== Neo1 – Neogenin in Mus musculus ==

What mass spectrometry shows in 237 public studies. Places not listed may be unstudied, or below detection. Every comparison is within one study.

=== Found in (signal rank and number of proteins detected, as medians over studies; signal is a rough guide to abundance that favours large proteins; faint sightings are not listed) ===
• cerebrospinal fluid: #340 of 1500 (6 studies, 210 to 440)
• cultured hippocampal neurons: #610 of 4400 (1 study)
• mixed forebrain culture: #710 of 3300 (1 study)
• ascites: #480 of 1500 (2 studies, 400 to 550)
• cortico-hippocampal neurons: #790 of 3800 (1 study)
• hippocampal neurons: #1100 of 7300 (2 studies, 990 to 1200)
• cortical neurons: #960 of 5200 (8 studies, middle half 890 to 1600)
• hippocampal slice culture: #570 of 1800 (1 study)
• amniotic fluid: #320 of 530 (1 study)
• KP-1 cells: #850 of 3600 (1 study)
• thalamus: #1500 of 8800 (1 study)
• embryonic cerebral cortex: #1300 of 6200 (2 studies, 1100 to 1600)
• blood plasma: #660 of 1400 (3 studies, 380 to 700)
• blood myeloid cells: #1500 of 6000 (1 study)
• Neuro-2a cells: #1400 of 5500 (2 studies, 1400 to 1500)
• primary neurons: #1900 of 9200 (1 study)
• cerebral cortex: #1800 of 5600 (10 studies, middle half 1500 to 2300)
• E0771 cells: #1900 of 6000 (1 study)
• medial prefrontal cortex: #1300 of 2400 (1 study)
• retina: #2200 of 6700 (4 studies, 1800 to 2900)
• prefrontal cortex: #2200 of 6200 (3 studies, 1300 to 2300)
• MIN6 cells: #2500 of 8300 (1 study)
• cortex: #2300 of 6700 (1 study)
• KPK cells: #1700 of 3700 (1 study)
• hippocampus: #2000 of 5100 (24 studies, middle half 1700 to 2700)
• brain: #2200 of 5800 (33 studies, middle half 1600 to 2900)
• hypothalamus: #2300 of 6300 (5 studies, 1600 to 2700)
• testis: #2800 of 8900 (2 studies, 630 to 5000)
• neocortex: #2100 of 5100 (1 study)
• cerebellum: #2300 of 5500 (9 studies, middle half 1900 to 2700)
• embryo head: #2700 of 7400 (1 study)
• olfactory bulb: #2200 of 5200 (2 studies, 1500 to 3000)
• pancreatic cancer cells: #2700 of 7100 (1 study)
• colon: #2700 of 7500 (1 study)
• skin fibroblasts: #2400 of 5400 (1 study)
• pulmonary artery smooth muscle cells: #1500 of 2200 (1 study)
• C2C12 cells: #2800 of 7200 (1 study)
• cortical cultures: #2200 of 4200 (1 study)
• calvaria: #2300 of 4600 (1 study)
• cortical neurons (Mus musculus with West Nile virus): #2400 of 4800 (1 study)
• Pfa1 cells: #2200 of 4100 (1 study)
• frontal cortex: #2600 of 5400 (2 studies, 2100 to 3000)
• corpus callosum: #2500 of 5100 (2 studies, 2000 to 3000)
• muscle stem cells: #3000 of 6900 (1 study)
• neural retina: #2900 of 6200 (2 studies, 2800 to 3000)
• brainstem: #2600 of 5000 (2 studies, 2100 to 3100)
• cortical cultures (Mus musculus with Human alphaherpesvirus 1): #2400 of 4100 (1 study)
• Hepa 1-6 cells: #3300 of 7800 (1 study)
• ventral tegmental area: #2100 of 3200 (1 study)
• aorta: #2700 of 4800 (1 study)
• CLU177 cells: #2500 of 4100 (1 study)
• NIH-3T3 cells: #2700 of 4900 (3 studies, 2500 to 2800)
• striatum: #2900 of 5700 (7 studies, 1400 to 3200)
• nucleus accumbens: #2900 of 5400 (1 study)
• ovary: #3300 of 6900 (2 studies, 2700 to 3900)
• midbrain: #2900 of 5100 (1 study)
• dentate gyrus: #2500 of 3800 (2 studies, 1900 to 3200)
• liver: #3300 of 6500 (14 studies, middle half 3100 to 4400)
• posterior presomitic mesoderm: #3600 of 7400 (1 study)
• glomerulus: #3400 of 6300 (3 studies, 3200 to 3600)
• B16-F10 cells: #3700 of 7400 (1 study)
• pancreatic islets: #4000 of 8500 (2 studies)
• anterior presomitic mesoderm: #3800 of 7500 (1 study)
• kidney: #3700 of 7000 (4 studies, 2600 to 4300)
• mast cells: #3600 of 6600 (1 study)
• ML-1 cells: #3800 of 7000 (1 study)
• spinal cord: #3300 of 5300 (2 studies, 2100 to 4500)
• visceral adipose tissue: #4300 of 8700 (1 study)
• subcutaneous adipose tissue: #4400 of 8700 (1 study)
• embryonic fibroblasts: #3900 of 6700 (7 studies, 1200 to 5100)
• somites: #4300 of 7500 (1 study)
• fibroblasts: #4500 of 7900 (1 study)
• tenocytes: #4000 of 6200 (1 study)
• glomeruli: #5100 of 9700 (1 study)
• lung fibroblasts: #4400 of 7100 (1 study)
• brown adipose tissue: #4800 of 7900 (1 study)
• lung: #4800 of 7300 (6 studies, 2100 to 5900)
• spinal cord stem cell cultures: #5000 of 7700 (1 study)
• large intestine: #4900 of 7300 (1 study)
• kidney glomerulus: #6100 of 8800 (1 study)

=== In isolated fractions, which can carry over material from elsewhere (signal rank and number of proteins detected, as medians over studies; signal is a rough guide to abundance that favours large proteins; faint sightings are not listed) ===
• primary neurons, secretome: #17 of 97 (1 study)
• dermal microvascular endothelial cells, extracellular vesicles: #180 of 3300 (1 study)
• embryonic fibroblasts, cell surface: #77 of 570 (1 study)
• pancreatic cancer cell lines, culture medium: #84 of 650 (1 study)
• pancreatic cancer cells, cell surface: #89 of 590 (1 study)
• prostate organoids, culture medium: #79 of 310 (1 study)
• cortical cultures, culture medium (Mus musculus with Human alphaherpesvirus 1): #260 of 2600 (1 study)
• reprogrammed hepatocytes, culture medium: #250 of 1700 (1 study)
• pancreatic cancer cells, culture medium: #330 of 2800 (1 study)
• cortical cultures, culture medium: #330 of 2500 (1 study)
• B16-F1 cells, extracellular vesicles: #270 of 1500 (1 study)
• B16-F1R2 cells, extracellular vesicles: #300 of 1500 (1 study)
• brain, membranes: #550 of 4300 (2 studies, 520 to 580)
• brain endothelial cells, culture medium: #410 of 2000 (1 study)
• Tm1 cells, culture medium: #280 of 940 (1 study)
• B16-F10 cells, extracellular vesicles: #360 of 1500 (1 study)
• cancer-associated fibroblasts, culture medium: #550 of 3400 (1 study)
• cerebral cortex, synaptoneurosomes: #960 of 8600 (1 study)
• forebrain, integral membranes: #460 of 1900 (1 study)
• cortical neurons, membranes: #630 of 2100 (1 study)
• bone marrow neutrophils, neutrophil extracellular traps (Mus musculus with SFTS virus): #890 of 4200 (1 study)
• cortical neuron neurites, neurites: #980 of 4500 (1 study)
• frontal cortex, synaptosomes: #810 of 3000 (1 study)
• hippocampus, synaptosomes: #1700 of 6400 (2 studies, 1300 to 2100)
• cerebral cortex, synaptosomes: #1800 of 6400 (2 studies, 1200 to 2300)

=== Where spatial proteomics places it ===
• plasma membrane: cortical neurons

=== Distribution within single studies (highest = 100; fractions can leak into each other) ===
• brain 100, kidney 35, liver 33
• brain 100, liver 45, kidney 41
• brain 100, small intestine 40, large intestine 39, kidney 36, down to liver 27
• fractions of neural stem cells: nucleus 100, whole 69, cytosol 46
• fractions of 4T1 cells: motile vesicles 100, small extracellular vesicles 88, blebbisomes 26, 2800 g pellet 24, down to large extracellular vesicles 15

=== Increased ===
• low-quality vs standard-quality feeder layer, medium at 16 h, in conditioned medium of lethally irradiated mouse 3T3-J2 fibroblast feeder cells: 1.9x (n=3)
• Compound 27 Elovl1 inhibitor (5 days) vs vehicle, in cytoplasmic fraction of bone marrow cells from INR leukemic mice co-cultured with bone marrow endothelial cells: 2.2x (n=3)
• Psme3 siRNA vs control luciferase siRNA, in mouse C2C12 myoblast cells: 1.6x (n=2)
• Elp3 knockout vs control, both with 50 nM rapamycin, in mouse EPP2 pancreatic cancer cells with doxycycline-induced Cas9: 1.6x (n=5)
• Kras G12D induction (doxycycline 24 h) vs uninduced, in RNA-crosslinked protein interface fraction (OOPS) of mouse iKras pancreatic ductal adenocarcinoma cells: 1.6x (n=6)
• Slc33a1 knockout with empty vector vs Slc33a1 cDNA add-back, in Slc33a1 knockout KPK mouse lung cancer cells: 1.5x (n=3)
• 32 °C vs 37 °C, both in 350 mOsm/l medium, in quiescent primary lung fibroblasts from mice, grown to confluence in culture: 1.5x (n=2)
• osmotic stress (sucrose 450 mosm/L, 24 h) vs control medium, both mock transfected, in mouse embryonic fibroblast (MEF) cells: 5.1x (n=5)
• osmotic stress (sucrose 450 mosm/L, 24 h) vs control medium, both Bpgm knockdown, in mouse embryonic fibroblast (MEF) cells: quantified only in siBPGM osmotic (n=5)
• E15.5 vs E14, in neocortex lysate of CD-1 mice: 1.8x (n=3)
• early pachytene vs zygotene spermatocytes, in sorted male germ cells from mouse testis: 2.1x (n=3)

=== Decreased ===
• Lactobacillus reuteri lysate vs untreated, day 2 of differentiation, in 3T3-L1 adipocytes differentiated in culture: 1.6x (n=4)
• day 17 vs day 15, in amniotic fluid of mouse fetuses: 2.9x (n=3)
• 12 days after Trypanosoma brucei brucei infection vs before infection, in control Black mice, in blood plasma of C57BL/6 (Black) mice: 4.2x (n=3)
• 12 days after Trypanosoma brucei brucei infection vs before infection, in haptoglobin-knockout mice, in blood plasma of haptoglobin-knockout mice: 2.7x (n=3)
• 4 weeks vs 1 week of age, in brain of C57BL/6J mice: 2.2x (n=9)
• day 3 vs day 0 of reprogramming, CYLD-deficient, in mouse embryonic fibroblasts and early iPSC colonies during reprogramming with Yamanaka factors: 1.5x (n=3)
• Yamanaka factor induction (i4F-NES) vs control, in cortex of E15.5 mouse embryos: 3.7x (n=4)
• Sindbis-eGFP vector (72 h) vs PBS injection, in organotypic hippocampal slice cultures from C57BL/6 mouse pups: 1.6x (n=6)
• Coxiella burnetii infection vs uninfected, in extracellular vesicles from J774 mouse macrophage cultures: 1.6x
• anti-THSD7A IgG vs control IgG, in wild-type mice, in isolated glomeruli of mice: 1.8x (n=7)
• IL-4 and IL-33 vs untreated, in cultured primary mouse mast cells: 1.9x (n=4)
• IgE, IL-4 and IL-33 vs untreated, in cultured primary mouse mast cells: 1.9x (n=4)
• cerulein-induced acute pancreatitis vs sham, in pancreas of mice: 2.1x (n=6)
• BB94 vs DMSO, in conditioned medium of cultured pancreatic cancer cells derived from KPCP mouse tumors: 6x (n=3)
• 24 h 2D culture of primary hepatocytes vs whole liver, in primary hepatocytes isolated from liver of adult male C57BL/6NTac mice and 2D-cultured vs liver of adult male C57BL/6NTac mice: quantified only in Liver (n=8)

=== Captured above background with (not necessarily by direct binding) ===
• astrocyte TurboID pull-down vs tdTomato control pull-down, both PBS-injected, in streptavidin pull-downs of biotinylated proteins from cortex of adult mice with astrocyte-specific AAV expression: 3.7x (n=3)
• astrocyte TurboID pull-down vs tdTomato control pull-down, both LPS-injected, in streptavidin pull-downs of biotinylated proteins from cortex of adult mice with astrocyte-specific AAV expression: 5.4x (n=3)
• astrocyte TurboID endfoot pull-down vs tdTomato control pull-down, both PBS-injected, in streptavidin pull-downs of biotinylated proteins from isolated cortical blood vessels of adult mice with astrocyte-specific AAV expression: quantified only in TurboID PBS (n=3)
• astrocyte TurboID endfoot pull-down vs tdTomato control pull-down, both LPS-injected, in streptavidin pull-downs of biotinylated proteins from isolated cortical blood vessels of adult mice with astrocyte-specific AAV expression: quantified only in TurboID LPS (n=3)
• FZD4-BioID pull-down vs GFP-BioID pull-down, in streptavidin pull-downs of V5-FZD4-BioID from mouse bEnd.3 brain endothelial cells vs streptavidin pull-downs of GFP-BioID from mouse bEnd.3 brain endothelial cells: 11x (n=2)
• Arl13b-TurboID vs wild type without TurboID, in streptavidin pull-downs of biotinylated proteins from brain of adult mice: 3.6x (n=3)
• TH-Cre;Rosa26-TurboID biotinylated-protein pull-down vs wild-type without TurboID, in streptavidin pull-downs from brainstem of adult mice: 3.3x (n=3)
• light irradiation (100 mA) vs no light, in biotin-labeled proteins enriched from mouse cerebellum after in vivo photo-proximity labeling with GRID2 nanobody Nb381-DBF and labeling reagent 3 (Hyd-PEG4-dBt): 2.4x (n=2)
• light irradiation (50 mA) vs no light, in biotin-labeled proteins enriched from mouse cerebellum after in vivo photo-proximity labeling with GRID2 nanobody Nb381-DBF and labeling reagent 3 (Hyd-PEG4-dBt): 2.8x (n=2)
• anti-IgLON5 antibody-induced IgLON5 cluster proximity labeling vs control IgG labeling, in primary hippocampal neurons from wild-type neonatal mice cultured to DIV12, biotinylated by antibody-guided proximity labeling: 7.2x (n=4)
• TMEM192-3xHA anti-HA LysoIP vs untagged background, cells without human APOE, in anti-HA lysosome immunoprecipitates from mouse Neuro-2a neuroblastoma cells: 8x (n=3)
• PSD-targeted TurboID vs no TurboID, in streptavidin pull-downs from somatosensory cortex of Tlx3-Cre mice (layer 5 IT neurons): 3.2x (n=2)
• PSD-targeted TurboID vs no TurboID, in streptavidin pull-downs from somatosensory cortex of Sim1-Cre mice (layer 5 PT neurons): 2.7x (n=2)
• Anxa1-Cre APEX2 pull-down vs Cre-negative control, Lrrk2 G2019S vehicle, in streptavidin pull-downs of APEX2-biotinylated proteins from the striatum of adult mice with Anxa1-Cre-targeted dopamine axons: quantified only in G2019S vehicle (n=3)

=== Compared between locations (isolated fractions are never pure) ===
• MoVes vs large EVs, in extracellular vesicles from mouse 4T1 breast cancer cells: 5.6x higher (n=3)
• brain capillary fraction vs whole brain lysate, in Mus musculus: 5.6x lower (n=4)
• isolated brain endothelial cells vs full brain tissue, in Mus musculus: 20x lower (n=4)
• cerebellum vs frontal cortex, in Mus musculus: 1.5x lower (n=8)
• kidney vs brain, in Mus musculus: 2.9x lower (n=2)
• kidney vs brain, in Mus musculus: 2.5x lower (n=2)
• liver vs brain, in Mus musculus: 3x lower (n=2)
• liver vs brain, in Mus musculus: 2.2x lower (n=2)
• lung vs liver, ZT7, in Mus musculus nuclear extract: 1.9x higher (n=3)
• lung vs liver, ZT10, in Mus musculus nuclear extract: 2.1x higher (n=3)
• nucleus vs cytosol, in mouse neural stem cells: 2.1x higher (n=4)
• outer nuclear layer vs photoreceptor segments, in control mice, in Mus musculus: 4.1x higher (n=6)

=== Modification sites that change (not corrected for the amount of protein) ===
• S1209+T1219 phosphorylation (P97798): TrkC D240A;D242A knock-in vs wild type, in cortex of 4-6 week-old mice: 1.4x higher (n=4)
• S1225 phosphorylation (P97798): HBSS starvation (1 h) vs fed DMEM, in ULK1-re-expressing cells, in ULK1/ULK2 double knockout mouse embryonic fibroblasts: 1.9x lower (n=5)
• S1225 phosphorylation (UID26041): 0.1 Gy X-rays vs unirradiated, 0.5 h after irradiation, in mouse IB10 embryonic stem cells: 2.1x lower (n=6)
• S1225 phosphorylation (UID26041): 1 Gy X-rays vs unirradiated, 0.5 h after irradiation, in mouse IB10 embryonic stem cells: 2.1x lower (n=6)
• S1245 phosphorylation (P97798): TrkC D240A;D242A knock-in vs wild type, in cortex of 4-6 week-old mice: 1.4x lower (n=4)
• S1330 phosphorylation (P97798): dexamethasone vs untreated, both insulin-stimulated, in mouse 3T3-L1 adipocytes differentiated in culture: 1.9x lower (n=4)
• S1330 phosphorylation (P97798): dexamethasone vs untreated, both unstimulated, in mouse 3T3-L1 adipocytes differentiated in culture: 1.7x lower (n=4)
• T1399 phosphorylation (Q92859): 4OHT induction of cRAF-ErT2 (2 h) vs non-induced, both with DMSO, in Erk1-knockout, Erk2-null mouse embryonic stem cells expressing analogue-sensitive Erk2 Q103A and inducible cRAF-ErT2: 1.4x lower (n=3)
• T1399 phosphorylation (Q92859): 1-NM-PP1 vs DMSO pretreatment, both with 4OHT induction, in Erk1-knockout, Erk2-null mouse embryonic stem cells expressing analogue-sensitive Erk2 Q103A and inducible cRAF-ErT2: 1.9x higher (n=3)
• T1404 phosphorylation (Q92859): 4OHT induction of cRAF-ErT2 (2 h) vs non-induced, both with DMSO, in Erk1-knockout, Erk2-null mouse embryonic stem cells expressing analogue-sensitive Erk2 Q103A and inducible cRAF-ErT2: 1.4x lower (n=3)
• T1404 phosphorylation (Q92859): 1-NM-PP1 vs DMSO pretreatment, both with 4OHT induction, in Erk1-knockout, Erk2-null mouse embryonic stem cells expressing analogue-sensitive Erk2 Q103A and inducible cRAF-ErT2: 1.6x higher (n=3)
• T465 O-GalNAc glycosylation (P97798): Galnt3 knockout vs wild type, in submandibular gland of six-month-old female mice: 1.7x lower (n=2)
• T465 O-GalNAc glycosylation (P97798): Galnt3 knockout vs wild type, in submandibular gland of six-month-old male mice: 1.9x lower (n=2)